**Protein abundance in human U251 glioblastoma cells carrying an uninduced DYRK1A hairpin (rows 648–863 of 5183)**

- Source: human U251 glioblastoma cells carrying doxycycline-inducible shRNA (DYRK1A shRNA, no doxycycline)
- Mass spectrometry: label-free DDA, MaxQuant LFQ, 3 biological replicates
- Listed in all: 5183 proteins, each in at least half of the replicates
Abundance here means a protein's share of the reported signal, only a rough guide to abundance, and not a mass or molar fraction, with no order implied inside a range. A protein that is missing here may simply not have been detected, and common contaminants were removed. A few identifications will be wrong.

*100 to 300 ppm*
gene_name	name
ABCE1	ATP-binding cassette sub-family E member 1
ABCF1	ATP-binding cassette sub-family F member 1
ABCF2	ATP-binding cassette sub-family F member 2
ACACA	Acetyl-CoA carboxylase 1
AHNAK2	Protein AHNAK2
AK2	Adenylate kinase 2, mitochondrial
AKR1A1	Aldo-keto reductase family 1 member A1
AKR1C3	Aldo-keto reductase family 1 member C3
ALYREF	THO complex subunit 4
ANXA4	Annexin A4
ANXA7	Annexin A7
AP1B1	AP-1 complex subunit beta-1
AP1G1	AP-1 complex subunit gamma-1
APEH	Acylamino-acid-releasing enzyme
API5	Apoptosis inhibitor 5
ARPC5	Actin-related protein 2/3 complex subunit 5
ATP2B4	Plasma membrane calcium-transporting ATPase 4
ATP5PO	ATP synthase peripheral stalk subunit OSCP, mitochondrial
ATP6V1E1	V-type proton ATPase subunit E 1
B4DLN1	Mitochondrial dicarboxylate carrier
BAG3	BAG family molecular chaperone regulator 3
BCLAF1	Bcl-2-associated transcription factor 1
BLMH	Bleomycin hydrolase
BLVRB	Flavin reductase (NADPH)
BZW2	eIF5-mimic protein 1
CAMK2D	Calcium/calmodulin-dependent protein kinase type II subunit delta
CAPZA1	F-actin-capping protein subunit alpha-1
CCDC47	PAT complex subunit CCDC47
CDC37	Hsp90 co-chaperone Cdc37
CDK1	Cyclin-dependent kinase 1
CHD4	Chromodomain-helicase-DNA-binding protein 4
CNDP2	Cytosolic non-specific dipeptidase
CNN2	Calponin-2
COL14A1	Collagen alpha-1(XIV) chain
COLGALT1	Procollagen galactosyltransferase 1
COPE	Coatomer subunit epsilon
CORO1B	Coronin-1B
CYFIP1	Cytoplasmic FMR1-interacting protein 1
CYRIB	CYFIP-related Rac1 interactor B
DBNL	Drebrin-like protein
DCTN2	Dynactin subunit 2
DDT/DDTL	D-dopachrome decarboxylase
DDX19A	ATP-dependent RNA helicase DDX19A
DDX6	Probable ATP-dependent RNA helicase DDX6
DHCR24	Delta(24)-sterol reductase
DIAPH1	Protein diaphanous homolog 1
DNAJA1	DnaJ homolog subfamily A member 1
DNAJB11	DnaJ homolog subfamily B member 11
DNM2	Dynamin-2
DTYMK	Thymidylate kinase
DYNC1LI2	Cytoplasmic dynein 1 light intermediate chain 2
ECPAS	Proteasome adapter and scaffold protein ECM29
EGFR	Epidermal growth factor receptor
EIF2S2	Eukaryotic translation initiation factor 2 subunit 2
EIF3D	Eukaryotic translation initiation factor 3 subunit D
EIF3K	Eukaryotic translation initiation factor 3 subunit K
EIF4A3	Eukaryotic initiation factor 4A-III
ELAVL1	ELAV-like protein 1
ELOC	Elongin-C
EPB41L2	Band 4.1-like protein 2
EPHA2	Ephrin type-A receptor 2
ERH	Enhancer of rudimentary homolog
ETF1	Eukaryotic peptide chain release factor subunit 1
FAM120A	Constitutive coactivator of PPAR-gamma-like protein 1
FKBP1A	Peptidyl-prolyl cis-trans isomerase FKBP1A
FLII	Protein flightless-1 homolog
FLOT1	Flotillin-1
FLOT2	Flotillin-2
FMC1/LUC7L2	Protein FMC1 homolog
FSCN1	Fascin
FUBP1	Far upstream element-binding protein 1
FUBP3	Far upstream element-binding protein 3
FXR1	RNA-binding protein FXR1
G3BP2	Ras GTPase-activating protein-binding protein 2
GAA	Lysosomal alpha-glucosidase
GBA1	Lysosomal acid glucosylceramidase
GFPT1	Glutamine--fructose-6-phosphate aminotransferase [isomerizing] 1
GLG1	Golgi apparatus protein 1
GLOD4	Glyoxalase domain-containing protein 4
GNB2	Guanine nucleotide-binding protein G(I)/G(S)/G(T) subunit beta-2
GNS	N-acetylglucosamine-6-sulfatase
GOLGB1	Golgin subfamily B member 1
GOT1	Aspartate aminotransferase, cytoplasmic
GSPT1	Eukaryotic peptide chain release factor GTP-binding subunit ERF3A
GSR	Glutathione reductase, mitochondrial
GTF2I	General transcription factor II-I
GYS1	Glycogen [starch] synthase, muscle
H2AX	Histone H2AX
H3-7	Histone H3-7
HADHB	Trifunctional enzyme subunit beta, mitochondrial
HARS1	Histidine--tRNA ligase, cytoplasmic
HLA-C	HLA class I histocompatibility antigen, C alpha chain
HMGB2	High mobility group protein B2
HNRNPAB	Heterogeneous nuclear ribonucleoprotein A/B
HNRNPDL	Heterogeneous nuclear ribonucleoprotein D-like
HNRNPUL1	Heterogeneous nuclear ribonucleoprotein U-like protein 1
IARS2	Isoleucine--tRNA ligase, mitochondrial
IDE	Insulin-degrading enzyme
KARS1	Lysine--tRNA ligase
KPNA6	Importin subunit alpha-7
LAMP1	Lysosome-associated membrane glycoprotein 1
LARP1	La-related protein 1
LGALS3	Galectin-3
LMAN1	Protein ERGIC-53
LONP1	Lon protease homolog, mitochondrial
LRRC47	Leucine-rich repeat-containing protein 47
LTA4H	Leukotriene A-4 hydrolase
MAN2B1	Lysosomal alpha-mannosidase
MAN2C1	Alpha-mannosidase 2C1
MANF	Mesencephalic astrocyte-derived neurotrophic factor
MAT2A	S-adenosylmethionine synthase isoform type-2
MCM2	DNA replication licensing factor MCM2
MCM4	DNA replication licensing factor MCM4
MCM7	DNA replication licensing factor MCM7
MOB4	MOB-like protein phocein
MTAP	S-methyl-5'-thioadenosine phosphorylase
MTCH2	Mitochondrial carrier homolog 2
MTDH	Protein LYRIC
MYBBP1A	Myb-binding protein 1A
NANS	N-acetylneuraminate-9-phosphate synthase
NAP1L4	Nucleosome assembly protein 1-like 4
NCAPD2	Condensin complex subunit 1
NCEH1	Neutral cholesterol ester hydrolase 1
NDUFS1	NADH-ubiquinone oxidoreductase 75 kDa subunit, mitochondrial
NMT1	Glycylpeptide N-tetradecanoyltransferase 1
NNT	NAD(P) transhydrogenase, mitochondrial
NOMO2/NOMO3	BOS complex subunit NOMO2
NPLOC4	Nuclear protein localization protein 4 homolog
NSFL1C	NSFL1 cofactor p47
NUP205	Nuclear pore complex protein Nup205
OAT	Ornithine aminotransferase, mitochondrial
OGDH	2-oxoglutarate dehydrogenase complex component E1
OPA1	Dynamin-like GTPase OPA1, mitochondrial
PAFAH1B2	Platelet-activating factor acetylhydrolase IB subunit alpha2
PAK2	Serine/threonine-protein kinase PAK 2
PCYOX1	Prenylcysteine oxidase 1
PDHB	Pyruvate dehydrogenase E1 component subunit beta, mitochondrial
PDIA5	Protein disulfide-isomerase A5
PDLIM4	PDZ and LIM domain protein 4
PEA15	Astrocytic phosphoprotein PEA-15
PFN2	Profilin-2
PGM2L1	Glucose 1,6-bisphosphate synthase
PGRMC1	Membrane-associated progesterone receptor component 1
PHPT1	14 kDa phosphohistidine phosphatase
PON2	Serum paraoxonase/arylesterase 2
PRKAR2A	cAMP-dependent protein kinase type II-alpha regulatory subunit
PSMA4	Proteasome subunit alpha type-4
PSMB2	Proteasome subunit beta type-2
PSMB3	Proteasome subunit beta type-3
PSMB4	Proteasome subunit beta type-4
PSMB5	Proteasome subunit beta type-5
PSMD14	26S proteasome non-ATPase regulatory subunit 14
PSMD8	26S proteasome non-ATPase regulatory subunit 8
PSME3	Proteasome activator complex subunit 3
PTGFRN	Prostaglandin F2 receptor negative regulator
PUF60	Poly(U)-binding-splicing factor PUF60
RAB14	Ras-related protein Rab-14
RAB6A	Ras-related protein Rab-6A
RANBP1	Ran-specific GTPase-activating protein
RANBP2	E3 SUMO-protein ligase RanBP2
RANGAP1	Ran GTPase-activating protein 1
RBM14	RNA-binding protein 14
RBM3	RNA-binding protein 3
RBMX	RNA-binding motif protein, X chromosome
RCC2	Protein RCC2
RECQL	ATP-dependent DNA helicase Q1
RPA1	Replication protein A 70 kDa DNA-binding subunit
RPL10	Ribosomal protein L10
RPL13A	Large ribosomal subunit protein uL13
RPL18A	Large ribosomal subunit protein eL20
RPL24	Large ribosomal subunit protein eL24
RPL27A	Large ribosomal subunit protein uL15
RPL35A	Large ribosomal subunit protein eL33
RPS24	Small ribosomal subunit protein eS24
RPS28	Small ribosomal subunit protein eS28
RTRAF	RNA transcription, translation and transport factor protein
S100A13	Protein S100-A13
SCP2	Sterol carrier protein 2
SDHA	Succinate dehydrogenase [ubiquinone] flavoprotein subunit, mitochondrial
SEC13	Protein SEC13 homolog
SEC31A	Protein transport protein Sec31A
SEPTIN11	Septin-11
SF3B2	Splicing factor 3B subunit 2
SKIC3	Superkiller complex protein 3
SLC25A13	Electrogenic aspartate/glutamate antiporter SLC25A13, mitochondrial
SLC25A6	ADP/ATP translocase 3
SLC3A2	Amino acid transporter heavy chain SLC3A2
SMC1A	Structural maintenance of chromosomes protein 1A
SMC2	Structural maintenance of chromosomes protein 2
SMC3	Structural maintenance of chromosomes protein 3
SMCHD1	Structural maintenance of chromosomes flexible hinge domain-containing protein 1
SNRNP70	U1 small nuclear ribonucleoprotein 70 kDa
SNRPD1	Small nuclear ribonucleoprotein Sm D1
SNRPD3	Small nuclear ribonucleoprotein Sm D3
SRP68	Signal recognition particle subunit SRP68
SRP72	Signal recognition particle subunit SRP72
SRSF3	Serine/arginine-rich splicing factor 3
SRSF7	Serine/arginine-rich splicing factor 7
STAT1	Signal transducer and activator of transcription 1-alpha/beta
TAF15	TATA-binding protein-associated factor 2N
TECR	Very-long-chain enoyl-CoA reductase
TRIM25	E3 ubiquitin/ISG15 ligase TRIM25
TSN	Translin
TUBA1C	Tubulin alpha-1C chain
TXNDC17	Thioredoxin domain-containing protein 17
UAP1	UDP-N-acetylhexosamine pyrophosphorylase
UBE2V1	Ubiquitin-conjugating enzyme E2 variant 1
UBQLN1	Ubiquilin-1
UGP2	UTP--glucose-1-phosphate uridylyltransferase
UNC45A	Protein unc-45 homolog A
VPS13C	Intermembrane lipid transfer protein VPS13C
VPS26A	Vacuolar protein sorting-associated protein 26A
VPS29	Vacuolar protein sorting-associated protein 29
WDR11	WD repeat-containing protein 11
XPNPEP1	Xaa-Pro aminopeptidase 1
YWHAH	14-3-3 protein eta